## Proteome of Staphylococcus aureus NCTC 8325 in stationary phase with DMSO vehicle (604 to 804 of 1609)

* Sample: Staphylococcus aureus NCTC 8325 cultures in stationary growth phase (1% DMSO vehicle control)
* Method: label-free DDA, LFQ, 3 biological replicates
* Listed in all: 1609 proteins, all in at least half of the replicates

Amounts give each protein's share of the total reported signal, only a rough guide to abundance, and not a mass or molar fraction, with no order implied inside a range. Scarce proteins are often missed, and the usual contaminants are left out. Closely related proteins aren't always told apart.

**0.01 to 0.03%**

| gene | description |
| --- | --- |
| accD | Acetyl-coenzyme A carboxylase carboxyl transferase subunit beta |
| acyP | Acylphosphatase |
| arcR | HTH-type transcriptional regulator ArcR |
| carA | Carbamoyl-phosphate synthase small chain |
| cinA | Putative competence-damage inducible protein |
| cntA | Metal-staphylopine-binding protein CntA |
| coaBC | Coenzyme A biosynthesis bifunctional protein CoaBC |
| dtd | D-aminoacyl-tRNA deacylase |
| essB | Type VII secretion system protein EssB |
| femA | Aminoacyltransferase FemA |
| fni | Isopentenyl-diphosphate delta-isomerase |
| gmk | Guanylate kinase |
| hlgB | Gamma-hemolysin component B |
| hslO | 33 kDa chaperonin |
| hutG | Formimidoylglutamase |
| hutH | Histidine ammonia-lyase |
| isdH | Iron-regulated surface determinant protein H |
| lytS | Sensor histidine kinase/phosphatase LytS |
| map | Methionine aminopeptidase |
| menE | 2-succinylbenzoate--CoA ligase |
| mfd | Transcription-repair-coupling factor |
| miaB | tRNA-2-methylthio-N(6)-dimethylallyladenosine synthase |
| mnmA | tRNA-specific 2-thiouridylase MnmA |
| moaC | Cyclic pyranopterin monophosphate synthase |
| msrA2 | Peptide methionine sulfoxide reductase MsrA 2 |
| murC | UDP-N-acetylmuramate--L-alanine ligase |
| mutS2 | Endonuclease MutS2 |
| nadE | NH(3)-dependent NAD(+) synthetase |
| nadK | NAD kinase |
| nrdR | Transcriptional repressor NrdR |
| oatA | O-acetyltransferase OatA |
| panB | 3-methyl-2-oxobutanoate hydroxymethyltransferase |
| parC | DNA topoisomerase 4 subunit A |
| parE | DNA topoisomerase 4 subunit B |
| pcrA | ATP-dependent DNA helicase PcrA |
| pgcA | Phosphoglucomutase |
| pth | Peptidyl-tRNA hydrolase |
| purM | Phosphoribosylformylglycinamidine cyclo-ligase |
| pyrC | Dihydroorotase |
| queA | S-adenosylmethionine:tRNA ribosyltransferase-isomerase |
| radA | DNA repair protein RadA |
| rbsD | D-ribose pyranase |
| ribH | 6,7-dimethyl-8-ribityllumazine synthase |
| rlmH | Ribosomal RNA large subunit methyltransferase H |
| rnz | Ribonuclease Z |
| rot | HTH-type transcriptional regulator rot |
| rpsZ | Small ribosomal subunit protein uS14B |
| rqcH | Rqc2 homolog RqcH |
| rsfS | Ribosomal silencing factor RsfS |
| SAOUHSC_00015 | Cyclic-di-AMP phosphodiesterase |
| SAOUHSC_00030 | TIGR04141 family sporadically distributed protein |
| SAOUHSC_00074 | Periplasmic binding protein, putative |
| SAOUHSC_00156 | DUF871 domain-containing protein |
| SAOUHSC_00162 | Type I restriction enzyme endonuclease subunit |
| SAOUHSC_00179 | Gfo/Idh/MocA family oxidoreductase |
| SAOUHSC_00195 | Probable acetyl-CoA acyltransferase |
| SAOUHSC_00249 | ABC transporter domain-containing protein |
| SAOUHSC_00309 | 3Beta_HSD domain-containing protein |
| SAOUHSC_00356 | PepSY domain-containing protein |
| SAOUHSC_00367 | L-cystine uptake protein TcyP |
| SAOUHSC_00406 | Cytosolic protein |
| SAOUHSC_00417 | Hydrolase_4 domain-containing protein |
| SAOUHSC_00438 | Alpha amylase family protein, putative |
| SAOUHSC_00442 | DNA polymerase III subunit gamma/tau |
| SAOUHSC_00455 | PSP1 C-terminal domain-containing protein |
| SAOUHSC_00465 | Veg protein |
| SAOUHSC_00480 | Nucleotide pyrophosphohydrolase |
| SAOUHSC_00501 | NupC/NupG family nucleoside CNT transporter |
| SAOUHSC_00508 | TRAM domain-containing protein |
| SAOUHSC_00510 | Serine acetyltransferase |
| SAOUHSC_00548 | Glycos_transf_1 domain-containing protein |
| SAOUHSC_00603 | Aldo_ket_red domain-containing protein |
| SAOUHSC_00604 | FMN-dependent NADPH-azoreductase |
| SAOUHSC_00605 | N-acetyltransferase domain-containing protein |
| SAOUHSC_00616 | AB hydrolase-1 domain-containing protein |
| SAOUHSC_00637 | ABC transporter domain-containing protein |
| SAOUHSC_00638 | HTH dtxR-type domain-containing protein |
| SAOUHSC_00669 | DUF47 domain-containing protein |
| SAOUHSC_00690 | Uncharacterized protein |
| SAOUHSC_00708 | Mannitol-specific phosphotransferase enzyme IIA component |
| SAOUHSC_00710 | N-acetylglucosamine-6-phosphate deacetylase |
| SAOUHSC_00712 | Aldo_ket_red domain-containing protein |
| SAOUHSC_00727 | AHS2 domain-containing protein |
| SAOUHSC_00755 | Bacillithiol system redox-active protein YtxJ |
| SAOUHSC_00776 | Excinuclease ABC, B subunit |
| SAOUHSC_00779 | UvrABC system protein B |
| SAOUHSC_00787 | Nucleotide-binding protein SAOUHSC_00787 |
| SAOUHSC_00819 | Cold shock protein CspA |
| SAOUHSC_00833 | Nitroreductase domain-containing protein |
| SAOUHSC_00838 | DUF1963 domain-containing protein |
| SAOUHSC_00850 | NifU_N domain-containing protein |
| SAOUHSC_00860 | 5-nucleotidase family protein |
| SAOUHSC_00864 | DUF86 domain-containing protein |
| SAOUHSC_00866 | D-isomer specific 2-hydroxyacid dehydrogenase, NAD binding domain protein |
| SAOUHSC_00874 | Disulfide oxidoreductase |
| SAOUHSC_00890 | Kinase |
| SAOUHSC_00910 | FeS_assembly_P domain-containing protein |
| SAOUHSC_00942 | GTP pyrophosphokinase, putative |
| SAOUHSC_00973 | Uncharacterized protein |
| SAOUHSC_00974 | Glycosyl transferase, group 1 |
| SAOUHSC_01026 | Class I SAM-dependent rRNA methyltransferase |
| SAOUHSC_01039 | Lipoprotein |
| SAOUHSC_01061 | Uncharacterized protein |
| SAOUHSC_01071 | Glycerophosphoryl diester phosphodiesterase, putative |
| SAOUHSC_01077 | DUF177 domain-containing protein |
| SAOUHSC_01091 | SpoU_sub_bind domain-containing protein |
| SAOUHSC_01145 | Penicillin-binding protein 1 |
| SAOUHSC_01153 | Pyridoxal phosphate homeostasis protein |
| SAOUHSC_01186 | PPM-type phosphatase domain-containing protein |
| SAOUHSC_01237 | Isoprenyl transferase |
| SAOUHSC_01239 | Zinc metalloprotease |
| SAOUHSC_01249 | Riboflavin biosynthesis protein |
| SAOUHSC_01256 | Insulinase family protein |
| SAOUHSC_01264 | Uncharacterized protein |
| SAOUHSC_01266 | 2-oxoacid:acceptor oxidoreductase subunit alpha |
| SAOUHSC_01268 | Thiamine_BP domain-containing protein |
| SAOUHSC_01275 | Aquaporin family protein |
| SAOUHSC_01349 | Uncharacterized protein SAOUHSC_01349 |
| SAOUHSC_01414 | Uncharacterized protein |
| SAOUHSC_01436 | Bacilliredoxin SAOUHSC_01436 |
| SAOUHSC_01460 | THUMP domain-containing protein |
| SAOUHSC_01475 | N-acetyl-alpha-D-glucosaminyl L-malate synthase BshA |
| SAOUHSC_01575 | Helix-turn-helix domain protein |
| SAOUHSC_01593 | NUDIX domain protein |
| SAOUHSC_01611 | Dihydrolipoamide acetyltransferase component of pyruvate dehydrogenase complex |
| SAOUHSC_01613 | 2-oxoisovalerate dehydrogenase subunit alpha |
| SAOUHSC_01615 | DNA repair protein RecN |
| SAOUHSC_01675 | Iron transporter |
| SAOUHSC_01679 | Threonylcarbamoyladenosine tRNA methylthiotransferase MtaB |
| SAOUHSC_01680 | Ribosomal RNA small subunit methyltransferase E |
| SAOUHSC_01692 | CMP/dCMP-type deaminase domain-containing protein |
| SAOUHSC_01698 | CRM domain-containing protein |
| SAOUHSC_01727 | Cysteine desulfurase |
| SAOUHSC_01732 | Iron-sulfur cluster regulator IscR |
| SAOUHSC_01735 | ThiF domain-containing protein |
| SAOUHSC_01742 | GTP pyrophosphokinase |
| SAOUHSC_01802 | Citrate synthase (unknown stereospecificity) |
| SAOUHSC_01813 | CBS domain-containing protein |
| SAOUHSC_01821 | N6_Mtase domain-containing protein |
| SAOUHSC_01828 | GAF domain protein |
| SAOUHSC_01837 | 1-acyl-sn-glycerol-3-phosphate acyltransferases domain protein |
| SAOUHSC_01840 | Peptidoglycan glycosyltransferase |
| SAOUHSC_01854 | Maebl |
| SAOUHSC_01857 | FtsK domain-containing protein |
| SAOUHSC_01859 | UPF0354 protein SAOUHSC_01859 |
| SAOUHSC_01882 | Hydrolase_4 domain-containing protein |
| SAOUHSC_01958 | Serine hydrolase family protein |
| SAOUHSC_01975 | Metallophos domain-containing protein |
| SAOUHSC_01982 | Ribosomal large subunit pseudouridine synthase, RluD subfamily, putative |
| SAOUHSC_02028 | PhiETA ORF57-like protein |
| SAOUHSC_02093 | UPF0435 protein SAOUHSC_02093 |
| SAOUHSC_02121 | CamS family sex pheromone protein |
| SAOUHSC_02297 | S1 RNA binding domain protein |
| SAOUHSC_02335 | YwpF protein |
| SAOUHSC_02352 | UDP-N-acetylglucosamine 2-epimerase |
| SAOUHSC_02383 | EVE domain-containing protein |
| SAOUHSC_02390 | Lytic regulatory protein, putative |
| SAOUHSC_02465 | Uncharacterized hydrolase SAOUHSC_02465 |
| SAOUHSC_02519 | N-acetyltransferase domain-containing protein |
| SAOUHSC_02579 | FAD_binding_3 domain-containing protein |
| SAOUHSC_02581 | DUF1641 domain-containing protein |
| SAOUHSC_02585 | Lactose phosphotransferase system repressor |
| SAOUHSC_02600 | Activator of Hsp90 ATPase homologue 1/2-like C-terminal domain-containing protein |
| SAOUHSC_02604 | SDR family oxidoreductase |
| SAOUHSC_02628 | Uncharacterized protein |
| SAOUHSC_02652 | PKS_ER domain-containing protein |
| SAOUHSC_02684 | Assimilatory nitrite reductase |
| SAOUHSC_02744 | Amino acid ABC transporter, ATP-binding protein, putative |
| SAOUHSC_02751 | Carboxylic ester hydrolase |
| SAOUHSC_02779 | DUF1413 domain-containing protein |
| SAOUHSC_02791 | Pyrophosphohydrolase, putative |
| SAOUHSC_02809 | Gluconate operon transcriptional repressor, putative |
| SAOUHSC_02815 | MFS domain-containing protein |
| SAOUHSC_02819 | HTH marR-type domain-containing protein |
| SAOUHSC_02829 | Putative NAD(P)H nitroreductase SAOUHSC_02829 |
| SAOUHSC_02830 | D-lactate dehydrogenase |
| SAOUHSC_02839 | L-serine dehydratase |
| SAOUHSC_02871 | Acetyltransferase |
| SAOUHSC_02909 | Dihydroorotate dehydrogenase (quinone) |
| SAOUHSC_02912 | 3-dmu-9_3-mt domain-containing protein |
| SAOUHSC_02929 | Putative long chain fatty acid-CoA ligase VraA |
| SAOUHSC_02945 | Precorrin-2 dehydrogenase |
| SAOUHSC_02962 | S-formylglutathione hydrolase |
| SAOUHSC_03022 | UPF0312 protein SAOUHSC_03022 |
| SAOUHSC_03030 | Sodium-dependent dicarboxylate transporter SdcS |
| SAOUHSC_03034 | Arylamine N-acetyltransferase |
| sarZ | HTH-type transcriptional regulator SarZ |
| spx | Global transcriptional regulator Spx |
| sraP | Serine-rich adhesin for platelets |
| srrB | Sensor protein SrrB |
| sspP | Staphopain A |
| tagH | Teichoic acids export ATP-binding protein TagH |
| tarI' | Ribitol-5-phosphate cytidylyltransferase 2 |
| tarK | Teichoic acid ribitol-phosphate polymerase TarK |
| tgt | Queuine tRNA-ribosyltransferase |
| thyA | Thymidylate synthase |
| trmFO | Methylenetetrahydrofolate--tRNA-(uracil-5-)-methyltransferase TrmFO |
| udk | Uridine kinase |
| uvrA | UvrABC system protein A |
| vraR | Response regulator protein VraR |
| whiA | Probable cell division protein WhiA |